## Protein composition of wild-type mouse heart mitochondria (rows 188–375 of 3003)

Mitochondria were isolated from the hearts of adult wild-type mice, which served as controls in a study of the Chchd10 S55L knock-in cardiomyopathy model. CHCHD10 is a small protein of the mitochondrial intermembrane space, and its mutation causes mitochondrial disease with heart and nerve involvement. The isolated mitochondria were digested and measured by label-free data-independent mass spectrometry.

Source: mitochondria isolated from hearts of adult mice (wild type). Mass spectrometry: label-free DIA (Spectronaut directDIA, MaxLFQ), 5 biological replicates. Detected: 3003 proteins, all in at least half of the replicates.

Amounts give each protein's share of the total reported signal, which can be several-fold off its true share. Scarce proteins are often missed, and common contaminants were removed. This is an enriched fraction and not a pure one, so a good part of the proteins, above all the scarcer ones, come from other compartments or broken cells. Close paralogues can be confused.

gene_name	protein	share (%)	known_location
Bphl	Serine hydrolase BPHL	0.05	mitochondrion
Cox7a1	Cytochrome c oxidase subunit 7A1, mitochondrial	0.049	mitochondrion
Letm1	Mitochondrial proton/calcium exchanger protein	0.048	mitochondrion
Ndufa9	NADH dehydrogenase [ubiquinone] 1 alpha subcomplex subunit 9, mitochondrial	0.048	mitochondrion
Srl	Sarcalumenin	0.048	sarcoplasmic reticulum lumen and sarcoplasmic reticulum membrane
Atad3a	ATPase family AAA domain-containing protein 3A	0.048	mitochondrion
Atp2a1	Sarcoplasmic/endoplasmic reticulum calcium ATPase 1	0.047	endoplasmic reticulum and sarcoplasmic reticulum membrane
Cbr4	3-oxoacyl-[acyl-carrier-protein] reductase	0.046	mitochondrion
Tmem160	Transmembrane protein 160	0.046	mitochondrion
Timm44	Mitochondrial import inner membrane translocase subunit TIM44	0.045	mitochondrion
Ndufa6	NADH dehydrogenase [ubiquinone] 1 alpha subcomplex subunit 6	0.045	mitochondrion
Mlycd	Malonyl-CoA decarboxylase, mitochondrial	0.045	cytoplasm and mitochondrion
Fahd2a	Oxaloacetate tautomerase Fahd2a, mitochondrial	0.045	mitochondrion
Txnrd2	Thioredoxin reductase 2, mitochondrial	0.044	mitochondrion
Bckdha	2-oxoisovalerate dehydrogenase subunit alpha, mitochondrial	0.044	mitochondrion
Gfm1	Elongation factor G, mitochondrial	0.043	mitochondrion
Kgd4	Alpha-ketoglutarate dehydrogenase component 4	0.043	mitochondrion
Ldhb	L-lactate dehydrogenase B chain	0.043	cytoplasm and mitochondrion
L2hgdh	L-2-hydroxyglutarate dehydrogenase, mitochondrial	0.043	mitochondrion
Lap3	Cytosol aminopeptidase	0.043	cytoplasm
Tmem126a	Transmembrane protein 126A	0.042	mitochondrion
Pc	Pyruvate carboxylase, mitochondrial	0.042	mitochondrion
Iars2	Isoleucine--tRNA ligase, mitochondrial	0.041	mitochondrion
Ndufaf4	NADH dehydrogenase [ubiquinone] 1 alpha subcomplex assembly factor 4	0.041	mitochondrion and membrane
Hk2	Hexokinase-2	0.041	mitochondrion and cytoplasm
Ethe1	Persulfide dioxygenase ETHE1, mitochondrial	0.041	cytoplasm and nucleus
Pgam2	Phosphoglycerate mutase 2	0.039	
Rtn4ip1	NAD(P)H oxidoreductase RTN4IP1, mitochondrial	0.039	mitochondrion
Grpel1	GrpE protein homolog 1, mitochondrial	0.039	mitochondrion
Cox6a2	Cytochrome c oxidase subunit 6A2, mitochondrial	0.039	mitochondrion
Acad8	Isobutyryl-CoA dehydrogenase, mitochondrial	0.039	mitochondrion
Atp1b1	Sodium/potassium-transporting ATPase subunit beta-1	0.038	cell membrane and apical cell membrane
Prxl2b	Prostamide/prostaglandin F synthase	0.038	cytoplasm and cytosol
Acp6	Lysophosphatidic acid phosphatase type 6	0.038	mitochondrion
Tnni3	Troponin I, cardiac muscle	0.038	
Ndufs6	NADH dehydrogenase [ubiquinone] iron-sulfur protein 6, mitochondrial	0.037	mitochondrion
Abcb7	Iron-sulfur clusters transporter ABCB7, mitochondrial	0.037	mitochondrion
Acsf2	Medium-chain acyl-CoA ligase ACSF2, mitochondrial	0.037	mitochondrion
Fabp3	Fatty acid-binding protein, heart	0.036	cytoplasm
Me3	NADP-dependent malic enzyme, mitochondrial	0.036	mitochondrion
Lars2	Probable leucine--tRNA ligase, mitochondrial	0.035	mitochondrion
Cox6c	Cytochrome c oxidase subunit 6C	0.035	mitochondrion
Q8VE95	UPF0598 protein C8orf82 homolog	0.035	
Fahd1	Oxaloacetate tautomerase FAHD1, mitochondrial	0.035	mitochondrion and cytoplasm
Got1	Aspartate aminotransferase, cytoplasmic	0.034	cytoplasm
Iba57	Iron-sulfur cluster assembly factor IBA57, mitochondrial	0.034	mitochondrion
Cars2	Probable cysteine--tRNA ligase, mitochondrial	0.034	mitochondrion
Hspa8	Heat shock cognate 71 kDa protein	0.034	cytoplasm and melanosome
Ech1	Delta(3,5)-Delta(2,4)-dienoyl-CoA isomerase, mitochondrial	0.034	mitochondrion and peroxisome
Fis1	Mitochondrial fission 1 protein	0.034	mitochondrion and peroxisome
Pkm	Pyruvate kinase PKM	0.034	cytoplasm and nucleus
Msrb2	Methionine-R-sulfoxide reductase B2, mitochondrial	0.033	mitochondrion
Pygm	Glycogen phosphorylase, muscle form	0.033	
Sdr39u1	Epimerase family protein SDR39U1	0.033	
Tpi1	Triosephosphate isomerase	0.033	cytoplasm
Timm50	Mitochondrial import inner membrane translocase subunit TIM50	0.032	mitochondrion
Pdpr	Pyruvate dehydrogenase phosphatase regulatory subunit, mitochondrial	0.031	mitochondrion
Ndufs8	NADH dehydrogenase [ubiquinone] iron-sulfur protein 8, mitochondrial	0.031	mitochondrion
Adhfe1	Hydroxyacid-oxoacid transhydrogenase, mitochondrial	0.03	mitochondrion
Pln	Phospholamban	0.029	endoplasmic reticulum and sarcoplasmic reticulum membrane
Ttn	Titin	0.029	cytoplasm and nucleus
Aldh5a1	Succinate-semialdehyde dehydrogenase, mitochondrial	0.029	mitochondrion
Naxd	ATP-dependent (S)-NAD(P)H-hydrate dehydratase	0.029	mitochondrion
Grhpr	Glyoxylate reductase/hydroxypyruvate reductase	0.029	
Glod4	Glyoxalase domain-containing protein 4	0.028	mitochondrion
Acsf3	Malonate--CoA ligase ACSF3, mitochondrial	0.028	mitochondrion
Fech	Ferrochelatase, mitochondrial	0.028	mitochondrion
Tf	Serotransferrin	0.027	secreted
Vim	Vimentin	0.027	cytoplasm and cytoskeleton
Slmap	Sarcolemmal membrane-associated protein	0.027	cell membrane and sarcolemma
Bcs1l	Mitochondrial chaperone BCS1	0.027	mitochondrion
Ecsit	Evolutionarily conserved signaling intermediate in Toll pathway, mitochondrial	0.026	cytoplasm and nucleus
Slc30a9	Proton-coupled zinc antiporter SLC30A9, mitochondrial	0.026	mitochondrion and nucleus
Nme2	Nucleoside diphosphate kinase B	0.026	cytoplasm and cell projection
Uqcrfs1	Cytochrome b-c1 complex subunit Rieske, mitochondrial	0.026	mitochondrion
Tmem143	Transmembrane protein 143	0.025	membrane
Akr7a2	Aflatoxin B1 aldehyde reductase member 2	0.025	mitochondrion and Golgi
Slc25a20	Mitochondrial carnitine/acylcarnitine carrier protein	0.025	mitochondrion
Cryab	Alpha-crystallin B chain	0.025	cytoplasm and cytosol
Mtatp8	ATP synthase F(0) complex subunit 8	0.025	mitochondrion
Des	Desmin	0.025	cytoplasm and myofibril
Mtres1	Mitochondrial transcription rescue factor 1	0.025	mitochondrion
Tomm40	Mitochondrial import receptor subunit TOM40 homolog	0.024	mitochondrion
Ptgr3	Prostaglandin reductase-3	0.024	peroxisome
Pmpca	Mitochondrial-processing peptidase subunit alpha	0.024	mitochondrion
Slc4a1	Band 3 anion transport protein	0.024	cell membrane and basolateral cell membrane
Taco1	Translational activator of cytochrome c oxidase 1	0.024	mitochondrion
Ak4	Adenylate kinase 4, mitochondrial	0.024	mitochondrion
Ak2	Adenylate kinase 2, mitochondrial	0.023	mitochondrion
Tnnc1	Troponin C, slow skeletal and cardiac muscles	0.023	
Nfs1	Cysteine desulfurase	0.023	mitochondrion
Slc25a42	Mitochondrial coenzyme A transporter SLC25A42	0.022	mitochondrion
Hsp90ab1	Heat shock protein HSP 90-beta	0.022	cytoplasm and melanosome
Htra2	Serine protease HTRA2, mitochondrial	0.022	mitochondrion
Atp5pf	ATP synthase peripheral stalk subunit F6, mitochondrial	0.022	mitochondrion
Mrpl22	Large ribosomal subunit protein uL22m	0.022	mitochondrion
Rmdn1	Regulator of microtubule dynamics protein 1	0.021	cytoplasm and cytoskeleton
Cyb5r3	NADH-cytochrome b5 reductase 3	0.021	endoplasmic reticulum and mitochondrion
Hspa2	Heat shock-related 70 kDa protein 2	0.021	cytoplasm and cytoskeleton
Nadk2	NAD kinase 2, mitochondrial	0.021	mitochondrion
Qdpr	Dihydropteridine reductase	0.021	
Mfn1	Mitofusin-1	0.021	mitochondrion
Pitrm1	Presequence protease, mitochondrial	0.02	mitochondrion
Tnnt2	Troponin T, cardiac muscle	0.02	
Sdhaf1	Succinate dehydrogenase assembly factor 1, mitochondrial	0.02	mitochondrion
Pdk4	[Pyruvate dehydrogenase (acetyl-transferring)] kinase isozyme 4, mitochondrial	0.02	mitochondrion
Plpbp	Pyridoxal phosphate homeostasis protein	0.02	
Ldha	L-lactate dehydrogenase A chain	0.02	cytoplasm
Atpaf2	ATP synthase mitochondrial F1 complex assembly factor 2	0.02	mitochondrion
Gadd45gip1	Large ribosomal subunit protein mL64	0.02	mitochondrion and nucleus
Tha1	L-threonine aldolase	0.02	
Atp5me	ATP synthase F(0) complex subunit e, mitochondrial	0.02	mitochondrion
Actb/Actg1	Actin, cytoplasmic 1	0.019	cytoplasm and cytoskeleton
Fam210a	Protein FAM210A	0.019	membrane and mitochondrion
Supv3l1	ATP-dependent RNA helicase SUPV3L1, mitochondrial	0.019	nucleus and mitochondrion
Hspe1	10 kDa heat shock protein, mitochondrial	0.019	mitochondrion
Acot9	Acyl-coenzyme A thioesterase 9, mitochondrial	0.019	mitochondrion
Mtif2	Translation initiation factor IF-2, mitochondrial	0.019	mitochondrion
Mrps30	Large ribosomal subunit protein mL65	0.019	mitochondrion
Idh3g	Isocitrate dehydrogenase [NAD] subunit gamma 1, mitochondrial	0.019	mitochondrion
Rdh13	Retinol dehydrogenase 13	0.019	mitochondrion
Mrps22	Small ribosomal subunit protein mS22	0.018	mitochondrion
Dmac2l	ATP synthase subunit s, mitochondrial	0.018	mitochondrion
Myom1	Myomesin-1	0.018	cytoplasm and myofibril
Apoa1	Apolipoprotein A-I	0.018	secreted
Agk	Acylglycerol kinase, mitochondrial	0.018	mitochondrion
Pygb	Glycogen phosphorylase, brain form	0.018	
Nlrx1	NLR family member X1	0.018	mitochondrion
Gfm2	Ribosome-releasing factor 2, mitochondrial	0.018	mitochondrion
Coq7	NADPH-dependent 3-demethoxyubiquinone 3-hydroxylase, mitochondrial	0.018	mitochondrion
Mpst	3-mercaptopyruvate sulfurtransferase	0.018	cytoplasm and mitochondrion
Abcb10	ATP-binding cassette sub-family B member 10, mitochondrial	0.017	mitochondrion
Ghitm	Growth hormone-inducible transmembrane protein	0.017	mitochondrion
Cpt1a	Carnitine O-palmitoyltransferase 1, liver isoform	0.017	mitochondrion
Bsg	Basigin	0.017	cell membrane and photoreceptor inner segment
Rab1b	Ras-related protein Rab-1B	0.017	cytoplasm and membrane
Mrpl12	Large ribosomal subunit protein bL12m	0.017	mitochondrion
Myom2	Myomesin 2	0.017	
Sirt3	NAD-dependent protein deacetylase sirtuin-3	0.017	mitochondrion and cytoplasm
Acyp2	Acylphosphatase-2	0.017	
Grsf1	G-rich sequence factor 1	0.017	mitochondrion
Uqcrh	Cytochrome b-c1 complex subunit 6, mitochondrial	0.017	mitochondrion
Sod1	Superoxide dismutase [Cu-Zn]	0.017	cytoplasm and nucleus
Sccpdh	Saccharopine dehydrogenase-like oxidoreductase	0.017	
Abhd11	sn-1-specific diacylglycerol lipase ABHD11	0.017	mitochondrion
Rdx	Radixin	0.016	cell membrane and cytoplasm
Ckb	Creatine kinase B-type	0.016	cytoplasm and cytosol
Uqcc1	Ubiquinol-cytochrome c reductase complex assembly factor 1	0.016	mitochondrion and cytoplasmic vesicle
Mmaa	Methylmalonic aciduria type A homolog, mitochondrial	0.016	mitochondrion and cytoplasm
Isca1	Iron-sulfur cluster assembly 1 homolog, mitochondrial	0.016	mitochondrion
Ndufab1	Acyl carrier protein, mitochondrial	0.016	mitochondrion
Scp2	Sterol carrier protein 2	0.016	cytoplasm and peroxisome
Hspa5	Endoplasmic reticulum chaperone BiP	0.016	endoplasmic reticulum and melanosome
Pgk1	Phosphoglycerate kinase 1	0.016	cytoplasm and cytosol
Fdxr	NADPH:adrenodoxin oxidoreductase, mitochondrial	0.016	mitochondrion
Endog	Endonuclease G, mitochondrial	0.015	mitochondrion
Mrps2	Small ribosomal subunit protein uS2m	0.015	mitochondrion
Afg1l	AFG1-like ATPase	0.015	mitochondrion
Bckdk	Branched-chain alpha-ketoacid dehydrogenase kinase	0.015	mitochondrion
Sirt5	NAD-dependent protein deacylase sirtuin-5, mitochondrial	0.015	mitochondrion and cytoplasm
Acot7	Cytosolic acyl coenzyme A thioester hydrolase	0.015	cytoplasm and cytosol
Hccs	Holocytochrome c-type synthase	0.015	mitochondrion and membrane
Mrps23	Small ribosomal subunit protein mS23	0.015	mitochondrion
Csrp3	Cysteine and glycine-rich protein 3	0.015	nucleus and cytoplasm
Ndufaf7	Protein arginine methyltransferase NDUFAF7, mitochondrial	0.015	mitochondrion
Pdia3	Protein disulfide-isomerase A3	0.015	endoplasmic reticulum and melanosome
Ndufaf1	Complex I intermediate-associated protein 30, mitochondrial	0.015	mitochondrion
Spg7	Mitochondrial inner membrane m-AAA protease component paraplegin	0.015	mitochondrion
Shmt2	Serine hydroxymethyltransferase, mitochondrial	0.015	mitochondrion and cytoplasm
Mrpl18	Large ribosomal subunit protein uL18m	0.015	mitochondrion
Atp1a2	Sodium/potassium-transporting ATPase subunit alpha-2	0.014	membrane and cell membrane
Mrpl24	Large ribosomal subunit protein uL24m	0.014	mitochondrion
Ociad1	OCIA domain-containing protein 1	0.014	endosome
Hhatl	Protein-cysteine N-palmitoyltransferase HHAT-like protein	0.014	endoplasmic reticulum
Atad1	Outer mitochondrial transmembrane helix translocase	0.014	mitochondrion and peroxisome
Mrps33	Small ribosomal subunit protein mS33	0.014	mitochondrion
Gstz1	Maleylacetoacetate isomerase	0.013	cytoplasm
Slc25a22	Mitochondrial glutamate carrier 1	0.013	mitochondrion
Akr1b10	Aldo-keto reductase family 1, member B10 (aldose reductase)	0.013	
Gpx4	Phospholipid hydroperoxide glutathione peroxidase GPX4	0.013	mitochondrion and cytoplasm
Actn4	Alpha-actinin-4	0.013	nucleus and cytoplasm
Ptcd3	Small ribosomal subunit protein mS39	0.013	mitochondrion
Cox6b1	Cytochrome c oxidase subunit 6B1	0.013	mitochondrion
Rab10	Ras-related protein Rab-10	0.013	cytoplasmic vesicle membrane and Golgi
Mars2	Methionine--tRNA ligase, mitochondrial	0.013	mitochondrion
Acox1	Peroxisomal acyl-coenzyme A oxidase 1	0.013	peroxisome
Oat	Ornithine aminotransferase, mitochondrial	0.013	mitochondrion
Tagln	Transgelin	0.012	cytoplasm